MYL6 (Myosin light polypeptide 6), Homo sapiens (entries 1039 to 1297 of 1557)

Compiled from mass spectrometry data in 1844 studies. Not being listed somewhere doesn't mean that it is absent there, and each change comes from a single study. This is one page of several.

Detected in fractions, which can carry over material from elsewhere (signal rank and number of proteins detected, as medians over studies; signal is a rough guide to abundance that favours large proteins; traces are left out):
- SK-OV-3 cells, extracellular vesicles  #110 of 1200 (1 study)
- MHCC97L cells, extracellular vesicles  #130 of 1500 (1 study)
- engineered vascular tissue, soluble extract  #300 of 8100 (1 study)
- IMR-90 cells, lysosomes  #120 of 1300 (1 study)
- myotubes, culture medium  #170 of 2500 (1 study)
- A549 cells, cytosol  #53 of 240 (1 study)
- U2OS cells, microtubule-enriched residue  #180 of 2800 (1 study)
- prostate cancer cells, culture medium  #210 of 3600 (2 studies, 130 to 280)
- CD4+ T cells, extracellular vesicles  #110 of 1000 (1 study)
- Huh7 cells, polysomes (Homo sapiens with Dengue virus)  #100 of 880 (1 study)
- HT-29 cells, culture medium  #160 of 2200 (1 study)
- umbilical vein endothelial cells, mitochondria (Homo sapiens with Acinetobacter baumannii)  #180 of 2600 (1 study)
- DOK cells, migrasomes  #170 of 2300 (1 study)
- placenta, extracellular matrix  #120 of 1100 (1 study)
- vascular smooth muscle cells, extracellular matrix  #79 of 480 (1 study)
- fibroblasts, nucleus (Homo sapiens with Murine respirovirus)  #300 of 6600 (1 study)
- omentum, extracellular matrix  #98 of 730 (1 study)
- NBL-S cells, plasma membrane  #250 of 4800 (1 study)
- MM.1S cells, cell surface  #200 of 2900 (1 study)
- fibroblasts, nucleus  #300 of 6600 (1 study)
- A3.01 cells, extracellular vesicles  #100 of 770 (1 study)
- HCT116 cells, membranes  #210 of 3100 (2 studies, 160 to 260)
- mesenchymal progenitors, culture medium  #52 of 190 (1 study)
- cancer-associated fibroblasts, culture medium  #250 of 4100 (1 study)
- aortic valve, extracellular vesicles  #120 of 900 (1 study)
- pancreatic stellate cells, culture medium  #180 of 2100 (1 study)
- primary NK cells, extracellular vesicles  #170 of 1700 (1 study)
- HAP1 cells, mitochondria  #210 of 2700 (1 study)
- ovary, extracellular matrix-enriched fraction  #60 of 220 (1 study)
- LS1034 cells, culture medium  #310 of 5700 (1 study)
- N/TERT keratinocytes, cell surface  #220 of 2800 (1 study)
- SW1353 cells, ribosomes  #78 of 360 (1 study)
- U2OS cells, mitochondria-enriched membranes  #260 of 3900 (1 study)
- SK-N-AS cells, plasma membrane  #270 of 4400 (1 study)
- MDA-MB-231 cells, extracellular vesicles  #180 of 1800 (6 studies, 46 to 260)
- placental mesenchymal stromal cells, extracellular vesicles  #120 of 880 (1 study)
- LN-308 cells, culture medium  #140 of 1100 (1 study)
- natural killer cells, extracellular vesicles  #110 of 700 (1 study)
- hemodialysis filter membrane eluate, eluate  #140 of 1000 (1 study)
- pancreatic cancer cell lines, cell surface  #250 of 3600 (1 study)
- LoVo cells, culture medium  #200 of 2100 (1 study)
- Expi293F cells, extracellular vesicles  #230 of 2900 (1 study)
- PLB-985 cells, extracellular vesicles (Homo sapiens with Aspergillus fumigatus)  #170 of 1500 (1 study)
- amniotic fluid, extracellular vesicles  #250 of 3400 (3 studies, 160 to 530)
- PLB-985 cells, extracellular vesicles  #170 of 1500 (1 study)
- stomach, ultrafiltrate fraction (<10 kDa)  #88 of 410 (1 study)
- PANC-1 cells, culture medium  #230 of 2800 (1 study)
- Caco-2 cells, culture medium  #200 of 2100 (2 studies, 150 to 250)
- salivary pellicle, 3-min pellicle  #91 of 440 (1 study)
- MOLM-14 cells, extracellular vesicles  #230 of 2800 (1 study)
- bone marrow mesenchymal stromal cells, culture medium  #200 of 1900 (1 study)
- virions (Zaire ebolavirus with Homo sapiens)  #260 of 3300 (1 study)
- NB-EBC1 cells, plasma membrane  #320 of 5000 (1 study)
- Jurkat cells, extracellular vesicles  #250 of 3100 (2 studies, 88 to 410)
- LAPC-4 cells, extracellular vesicles  #340 of 5600 (1 study)
- MIA PaCa-2 cells, culture medium  #230 of 2600 (2 studies, 200 to 260)
- aortic valve, core matrisome extract  #120 of 740 (1 study)
- HUVEC, extracellular vesicles (Homo sapiens with Zika virus)  #120 of 660 (1 study)
- HEK293 cells, exported nanoparticle-condensate complexes  #230 of 2500 (1 study)
- adipose-derived mesenchymal stromal cells, culture medium  #140 of 880 (3 studies, 120 to 250)
- HCT116 cells, extracellular vesicles  #200 of 1800 (1 study)
- T cells, extracellular vesicles  #110 of 560 (1 study)
- CD8+ T cells, extracellular vesicles  #110 of 580 (1 study)
- dermis, salt-extractable matrix  #120 of 640 (1 study)
- NCCIT cells, membranes  #280 of 3400 (1 study)
- cardiac progenitor cells, extracellular vesicles  #150 of 960 (2 studies, 140 to 160)
- HaCaT cells, culture medium  #170 of 1300 (1 study)
- COLO 205 cells, culture medium  #230 of 2200 (1 study)
- regulatory T cells, extracellular vesicles  #140 of 840 (1 study)
- HEK293 cells, chromatin  #330 of 4500 (1 study)
- MIA PaCa-2 cells, soluble fraction  #220 of 2000 (1 study)
- HEK293F cells, microsomes  #290 of 3500 (1 study)
- nasal epithelial cells, mucus  #310 of 4000 (1 study)
- HBEC34-KT cells, culture medium  #350 of 5000 (1 study)
- MDA-MB-231 cells, exosomes  #120 of 530 (1 study)
- HepaRG cells, culture medium  #130 of 640 (1 study)
- HEK293T cells, mitochondria  #270 of 2800 (1 study)
- bronchial epithelial cells, mucus  #320 of 4000 (1 study)
- T98G cells, culture medium  #110 of 450 (1 study)
- neutrophils, neutrophil extracellular traps  #100 of 400 (2 studies, 39 to 170)
- H3255 cells, culture medium  #150 of 840 (1 study)
- NLF cells, plasma membrane  #350 of 4300 (1 study)
- mesenchymal stem cells, culture medium  #160 of 950 (1 study)
- skin, cellular extract  #210 of 1500 (1 study)
- 3D bone model, culture medium  #260 of 2300 (1 study)
- SK-N-BE(2)-C cells, plasma membrane  #380 of 4900 (1 study)
- leukocyte- and platelet-rich fibrin, culture medium  #160 of 900 (1 study)
- HCT116 cells, mitochondria  #290 of 2700 (1 study)
- salivary pellicle, pellicle  #120 of 430 (1 study)
- HEK293 cells, extracellular vesicles  #150 of 770 (1 study)
- AGS cells, extracellular vesicles (Homo sapiens with Helicobacter pylori)  #220 of 1600 (1 study)
- neuroblastoma tumoroids, culture medium  #200 of 1200 (1 study)
- induced pluripotent stem cells, culture medium  #220 of 1600 (1 study)
- endothelial cells, soluble fraction  #130 of 530 (1 study)
- HS-5 cells, culture medium  #250 of 1900 (1 study)
- colorectal cancer cell lines, culture medium  #370 of 4100 (1 study)
- iPSC-derived motor neurons, synaptosomes  #340 of 3300 (1 study)
- fetal cortex cerebroids, cellular CHAPS-soluble fraction  #300 of 2700 (1 study)
- SW480 cells, culture medium  #350 of 3700 (2 studies, 300 to 410)
- aorta, heparin cation exchange peak  #260 of 1900 (1 study)
- prefrontal cortex, small extracellular vesicles  #130 of 510 (1 study)
- UM-UC-3 cells, extracellular matrix  #150 of 650 (1 study)
- liver, mitochondria  #130 of 480 (1 study)
- HEK293 cells, cytosol  #280 of 2200 (2 studies, 170 to 390)
- K562 cells, extracellular vesicles  #210 of 1200 (1 study)
- WI-26 fibroblasts, culture medium  #270 of 2000 (1 study)
- U2OS cells, nucleus  #290 of 2300 (2 studies, 120 to 460)
- skin, soluble ECM extract  #160 of 700 (1 study)
- liver, low-speed pellet  #380 of 3600 (1 study)
- bone marrow mesenchymal stem cells, culture medium  #190 of 870 (1 study)
- keratinocytes, culture medium  #220 of 1200 (1 study)
- blood plasma, depleted of abundant proteins  #320 of 2600 (4 studies, 44 to 420)
- KG-1a cells, SMA-resistant membranes  #330 of 2700 (1 study)
- PC-3 cells, extracellular vesicles  #200 of 1000 (1 study)
- pancreatic cancer cell lines, culture medium  #350 of 2900 (2 studies, 230 to 480)
- HEK293F cells, cytoplasm  #500 of 5700 (1 study)
- TOM-1 cells, cell surface  #320 of 2300 (1 study)
- SW480 cells, extracellular vesicles  #270 of 1600 (2 studies, 93 to 440)
- keratinocytes, integrin adhesion complexes  #250 of 1500 (1 study)
- neuroblastoma xenograft, plasma membrane  #440 of 4300 (1 study)
- HCT116 cells, culture medium  #330 of 2400 (2 studies, 290 to 370)
- pancreatic cancer cell lines, nucleus  #360 of 2800 (1 study)
- LN-18 cells, culture medium  #150 of 510 (1 study)
- Caco-2 cells, extracellular vesicles  #280 of 1700 (1 study)
- Huh7 cells, polysomes  #210 of 990 (1 study)
- breast adipose tissue, extracellular vesicles  #320 of 2300 (1 study)
- N/TERT keratinocytes, culture medium  #180 of 740 (1 study)
- Ewing sarcoma xenograft tumors, plasma membrane (Homo sapiens with Mus musculus)  #290 of 1800 (1 study)
- SH-SY5Y cells, plasma membrane  #460 of 4600 (1 study)
- ARPE-19 cells, late endosomes  #340 of 2400 (1 study)
- U2OS cells, chromatin  #420 of 3600 (2 studies, 290 to 540)
- Jurkat cells, SMA-resistant membranes  #270 of 1500 (1 study)
- tumoroids, culture medium  #190 of 760 (1 study)
- JEG-3 cells, extracellular vesicles (Homo sapiens with Zika virus)  #280 of 1600 (1 study)
- HEK293 cells, soluble fraction  #460 of 4300 (1 study)
- urine, extracellular vesicles  #280 of 1600 (4 studies, 190 to 610)
- fibroblasts, culture medium  #240 of 1200 (2 studies, 170 to 320)
- SUP-B15 cells, cell surface  #350 of 2300 (1 study)
- HCT116 cells, cytoplasm  #400 of 3000 (2 studies, 350 to 440)
- lung cancer cell lines, culture medium  #470 of 4100 (1 study)
- amniotic mesenchymal stem cells, culture medium  #230 of 970 (1 study)
- HCC4011 cells, culture medium  #220 of 850 (1 study)
- amniotic epithelial cells, culture medium  #220 of 890 (1 study)
- SiHa cells, cytoplasm  #340 of 2200 (1 study)
- Huh7 cells, polysomes (Homo sapiens with Zika virus)  #230 of 960 (1 study)
- 16HBE14o- cells, extracellular vesicles  #220 of 830 (1 study)
- MIA PaCa-2 cells, membranes  #360 of 2300 (1 study)
- HL-60 cells, nucleus  #320 of 1900 (1 study)
- glioma cells, extracellular vesicles  #240 of 980 (1 study)
- REH cells, cell surface  #360 of 2300 (1 study)
- gastric mucus, mucus  #240 of 970 (1 study)
- liver, RIPA-soluble fraction  #360 of 2200 (1 study)
- HEK293F cells, nucleus  #550 of 5100 (1 study)
- MDA-MB-468 cells, culture medium  #380 of 2400 (1 study)
- umbilical vein endothelial cells, mitochondria  #420 of 2900 (1 study)
- MHCC97L cells, culture medium  #260 of 1100 (1 study)
- AGS cells, extracellular vesicles  #300 of 1400 (1 study)
- adipocytes, culture medium  #310 of 1600 (1 study)
- ascites, extracellular vesicles  #320 of 1600 (2 studies, 140 to 500)
- JEG-3 cells, extracellular vesicles  #320 of 1600 (1 study)
- HCT116 cells, nucleus  #470 of 3500 (3 studies, 420 to 660)
- IMR-5 cells, plasma membrane  #530 of 4500 (1 study)
- HAP1 cells, nucleus  #260 of 1000 (1 study)
- HEK293 cells, nucleoplasm  #490 of 3700 (2 studies, 480 to 490)
- BV-173 cells, cell surface  #410 of 2500 (1 study)
- glomerulus, cellular fraction  #390 of 2300 (1 study)
- OMM2.5 cells, extracellular vesicles  #330 of 1600 (1 study)
- A549 cells, culture medium  #450 of 2900 (2 studies, 390 to 500)
- trophectoderm stem cells, cell surface  #270 of 1000 (1 study)
- COLO 205 cells, extracellular vesicles  #390 of 2100 (1 study)
- breast fibroblasts, extracellular vesicles  #290 of 1100 (1 study)
- Huh7 cells, polysomes (Homo sapiens with Poliovirus)  #270 of 990 (1 study)
- MRC-5 cells, membranes  #370 of 1800 (2 studies, 180 to 550)
- EBV B lymphoblastoid cells, cell surface  #450 of 2700 (1 study)
- K562 cells, mitochondria insoluble fraction  #460 of 2700 (1 study)
- stomach, ultrafiltrate below 10 kDa  #360 of 1700 (1 study)
- fibroblasts, organelles (Homo sapiens with Murine respirovirus)  #740 of 6700 (1 study)
- brain microvessels, microvessels  #360 of 1600 (1 study)
- ASC52telo cells, extracellular vesicles  #550 of 3700 (1 study)
- skin, amyloid fibril extract  #390 of 1900 (1 study)
- frontal cortex, sarkosyl-insoluble fraction  #350 of 1400 (2 studies, 170 to 520)
- AMO-1 cells, cell surface  #510 of 3000 (2 studies, 300 to 720)
- pancreatic cancer cells, culture medium  #340 of 1300 (1 study)
- fibroblasts, mitochondria  #450 of 2300 (1 study)
- SEM cells, cell surface  #470 of 2400 (1 study)
- RKO cells, culture medium  #450 of 2200 (1 study)
- H1299 cells, nuclear inclusions  #560 of 3300 (1 study)
- HEK293 cells, nucleus  #340 of 1200 (1 study)
- K562 cells, mitochondria soluble fraction  #460 of 2200 (1 study)
- HD-MB03 cells, nucleus  #460 of 2200 (1 study)
- RPE1 cells, chromatin  #680 of 4600 (1 study)
- KOPN-8 cells, cell surface  #470 of 2100 (1 study)
- colorectal cancer organoids, culture medium  #610 of 3700 (1 study)
- retina, lysis buffer extract  #670 of 4400 (1 study)
- SH-SY5Y cells, extracellular neuromelanin-like granules  #440 of 1900 (1 study)
- MEG-01 cells, secretome  #500 of 2300 (1 study)
- iPSC-derived cardiomyocytes, culture medium  #400 of 1500 (1 study)
- KM12L4a cells, culture medium  #540 of 2700 (1 study)
- T47D cells, mitochondria  #470 of 2100 (1 study)
- NGP cells, plasma membrane  #770 of 5500 (1 study)
- pancreatic cancer stem cells, culture medium  #390 of 1400 (1 study)
- kidney organoids, extracellular matrix  #630 of 3500 (1 study)
- RS4;11 cells, cell surface  #540 of 2600 (1 study)
- fetal cortex cerebroids, soluble ECM fraction  #560 of 2800 (1 study)
- L363 cells, cell surface  #580 of 3000 (1 study)
- HEK293T cells, lysosomes  #560 of 2700 (1 study)
- bronchoalveolar lavage fluid, depleted of abundant proteins  #440 of 1700 (1 study)
- fibroblasts, organelles  #880 of 6700 (1 study)
- MIHA cells, extracellular vesicles  #460 of 1800 (1 study)
- RPMI 8226 cells, cell surface  #590 of 2900 (2 studies, 580 to 600)
- frontal cortex, aggregate-depleted supernatant  #440 of 1500 (1 study)
- BEL-1 cells, cell surface  #540 of 2300 (1 study)
- U2OS cells, mitochondria  #520 of 2100 (1 study)
- MDA-MB-231 cells, culture medium  #610 of 2800 (2 studies, 600 to 610)
- Jurkat cells, nucleus  #500 of 1900 (1 study)
- HEK293T cells, extracellular vesicles  #540 of 2100 (3 studies, 520 to 660)
- retinal pigment epithelium, mitochondria-enriched fraction  #780 of 4100 (1 study)
- myoblasts, membranes  #700 of 3000 (1 study)
- spinal cord, synaptoneurosomes  #950 of 5500 (1 study)
- C91/PL cells, virions (Homo sapiens with Human T-lymphotropic virus 1)  #590 of 2100 (1 study)
- white matter, extracellular vesicles  #760 of 3500 (1 study)
- ARH-77 cells, cell surface  #650 of 2500 (1 study)
- rhabdomyosarcoma cells, membranes  #870 of 4500 (1 study)
- HEK293T cells, microsomes  #1000 of 6400 (1 study)
- Kelly cells, plasma membrane  #770 of 3400 (1 study)
- P493-6 cells, membranes  #720 of 2700 (1 study)
- Caco-2 cells, membranes  #710 of 2600 (1 study)
- HNSCC cell lines, culture medium  #760 of 3000 (1 study)
- SHEP21N cells, membranes  #800 of 3200 (1 study)
- metastatic melanoma tissue, extracellular vesicles  #1100 of 6000 (1 study)
- HEK293 cells, Sarkosyl-soluble fraction  #830 of 3300 (1 study)
- Huh7 cells, nucleus  #960 of 4200 (1 study)
- liver, microsomes  #910 of 3800 (1 study)
- NCI-H358 tumoroids, extracellular matrix extract  #760 of 2500 (1 study)
- SU-DHL-5 cells, chromatin  #900 of 3400 (1 study)
- hippocampus, lysis buffer extract  #1000 of 4300 (1 study)
- KBM-7 cells, chromatin  #900 of 3200 (1 study)
- hippocampus, RIPA buffer extract  #1000 of 4200 (1 study)
- induced pluripotent stem cells, mitochondria-enriched membranes  #930 of 3300 (1 study)
- retina, RIPA buffer extract  #1200 of 4600 (1 study)
- brain white matter, myelin  #1200 of 4600 (1 study)
- kidney organoids, cellular fraction  #1200 of 4100 (1 study)
- Huh7 cells, cytoplasm  #1500 of 5700 (1 study)
- PC-3 cells, membranes  #1400 of 4600 (1 study)

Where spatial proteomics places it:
- cytosol  U2OS cells, NCI-H2009 cells, A549 cells
- lysosome  MRC-5 cells, fibroblasts

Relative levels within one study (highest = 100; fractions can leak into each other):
- kidney cancer cell lines 100, pleura cancer cell lines 69, urinary tract cancer cells 58, pancreas cancer cell lines 54, down to autonomic ganglia cancer cell lines 19
- HCC1143 cells 100, BT-20 cells 90, HCC38 cells 64, SUM149PT cells 60, down to MDA-MB-157 cells 37
- neural progenitor cells 100, induced pluripotent stem cells 60, cortical neurons 27
- hepatic stellate cells 100, Kupffer cells 60, hepatocytes 29, liver sinusoidal endothelial cells 25
- foreskin fibroblasts 100, embryoid bodies 36, induced pluripotent stem cells 32
- foreskin fibroblasts 100, embryoid bodies 54, embryonic stem cells 42
- foreskin fibroblasts 100, embryoid bodies 76, embryonic stem cells 49
- Caki-2 cells 100, ACHN cells 99, A-498 cells 87, ECRF24 cells 45, down to Caki-1 cells 39
- SUP-B15 cells cell surface 100, TOM-1 cells cell surface 98, REH cells cell surface 94, BV-173 cells cell surface 76, down to BEL-1 cells cell surface 42
- THP-1 cells 100, MM1 cells 99, OCI-AML2 cells 94, ML-2 cells 90, down to HEL92.1.7 cells 12
- RPMI-7951 cells 100, G-361 cells 59, SK-MEL-3 cells 53, SK-MEL-1 cells 44, down to A375 cells 28
- SEM cells 100, MN-60 cells 94, TMD5 cells 85, Jurkat cells 83, down to MOLT-3 cells 37
- MDA-MB-453 cells extracellular vesicles 100, ZR-75 cells extracellular vesicles 25, MCF7 cells extracellular vesicles 20, MDA-MB-231 cells extracellular vesicles 18